Title: 2-Hydroxyisovaleric acid

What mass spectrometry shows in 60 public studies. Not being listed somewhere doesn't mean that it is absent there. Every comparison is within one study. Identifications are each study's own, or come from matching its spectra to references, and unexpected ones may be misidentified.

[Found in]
blood plasma (Homo sapiens)	13 studies
blood serum (Mus musculus)	6 studies
blood serum (Homo sapiens)	4 studies
blood plasma (Mus musculus)	4 studies
feces (Homo sapiens)	3 studies
gastrocnemius muscle (Mus musculus)	3 studies
skeletal muscle (Bos taurus)	2 studies
urine (Homo sapiens)	2 studies
lung (Mus musculus)	2 studies
cecal contents (Mus musculus)	2 studies
liver (Mus musculus)	2 studies
right ventricle (Rattus norvegicus)	2 studies
whole body (Drosophila melanogaster)	1 study
whole body (Drosophila pseudoobscura)	1 study
whole body (Drosophila sechellia)	1 study
whole body (Drosophila simulans)	1 study
scalp (Homo sapiens)	1 study
blood serum (Homo sapiens with Plasmodium falciparum)	1 study
liver (Homo sapiens)	1 study
feces (Homo sapiens with microbial community)	1 study
ovarian cancer cells (Homo sapiens)	1 study
red blood cells (Homo sapiens)	1 study
cerebrospinal fluid (Homo sapiens)	1 study
IMR-90 cells (Homo sapiens)	1 study
cecal contents (Mus musculus with Clostridioides difficile)	1 study
blood (Mus musculus)	1 study
feces (Mus musculus)	1 study
blood plasma (Mus musculus with Plasmodium chabaudi)	1 study
cecum (Mus musculus with Escherichia coli)	1 study
cecum (Mus musculus)	1 study
heart (Mus musculus)	1 study
colon contents (Mus musculus)	1 study
colon mucosa (Mus musculus)	1 study
bronchoalveolar lavage fluid (Mus musculus)	1 study
edible part (Musa acuminata)	1 study
edible part (Olea europaea)	1 study
rumen fluid (Ovis aries)	1 study
fruit (Phoenix dactylifera)	1 study
hippocampus (Rattus norvegicus)	1 study
blood plasma (Rattus norvegicus)	1 study
feces (microbial community with Homo sapiens)	1 study

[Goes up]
blood plasma of adult male C57BL/10 wild-type and mdx mice | mdx vs wild type, both without stress | 1.5× (n=8)
blood plasma of adult male C57BL/10 wild-type and mdx mice | mdx vs wild type, both after scruff stress | 1.6× (n=8)
serum of adult male C57BL/6J mice | antibiotic cocktail vs normal drinking water, both exposed to air | 2.2× (n=7)
serum of children | Plasmodium falciparum malaria vs before infection | 1.7× (n=99)
serum of mice | 8% hypoxia for 2 days vs normoxia | 3.2× (n=8)
serum of adult male C57BL/6J mice | offspring high-fat diet vs control diet, mothers on control diet | 1.5× (n=7)
serum of patients tested for SARS-CoV-2 | severe COVID-19 vs SARS-CoV-2 negative | 1.7× (n=15)
serum of male C57BL/6 STAM-model mice at 7 weeks of age | STZ plus high-fat diet (STAM) vs control at 7 weeks of age | 1.7× (n=5)
serum of male C57BL/6 STAM-model mice at 10 weeks of age | STZ plus high-fat diet (STAM) vs control at 10 weeks of age | 1.6× (n=5)
bronchoalveolar lavage fluid of adult male C57BL/6 mice | bleomycin (1 week) vs saline | 1.7× (n=6)
bronchoalveolar lavage fluid of adult male C57BL/6 mice | bleomycin (2 weeks) vs saline | 1.6× (n=6)
gastrocnemius muscle of 4-month-old male C57BL/6J mice | 48 h fasting vs control | 3.5× (n=4)
gastrocnemius muscle of aged (78-week-old) male mice | KPC tumor-bearing vs saline control, aged mice | 2.3× (n=5)
gastrocnemius muscle of young (8-week-old) male mice | KPC tumor-bearing vs saline control, young mice | 2.4× (n=5)
kidney cortex of male Sprague Dawley rats | severe hyperglycemia (streptozotocin diabetes, standard insulin) vs non-diabetic control | 1.9× (n=12)
liver of adult male C57BL/6J mice | 24 h fasted vs fed, both saline-treated | 2.7× (n=4)
lung tissue of adult male C57BL/6J mice | antibiotics vs control water, both in air | 2.2× (n=7)
right ventricular free wall of adult male rats | monocrotaline with vehicle vs control | 3× (n=10)

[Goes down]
cecal content of cefoperazone-treated adult C57BL/6 mice | 30 h after C. difficile challenge vs before challenge | 3.3× (n=7)
luminal contents of the colon of C57BL/6 mice | amoxicillin vs vehicle | 2.5× (n=5)
luminal contents of the distal small intestine of C57BL/6 mice | amoxicillin vs vehicle | 4.6× (n=6)
stool of people with primary Clostridioides difficile infection | week 4 vs week 1 after diagnosis | 4.1× (n=36)
kidney cortex of male Sprague Dawley rats | moderate hyperglycemia (intensive insulin) vs severe hyperglycemia (standard insulin) in streptozotocin diabetes | 1.8× (n=12)
lung tissue of adult male C57BL/6J mice | ozone vs air, both on antibiotic water | 1.6× (n=7)
luminal contents of the mid small intestine of C57BL/6 mice | amoxicillin vs vehicle | 3.7× (n=6)
right ventricular free wall of adult male rats | SC144 vs vehicle, both in monocrotaline rats | 2.5× (n=10)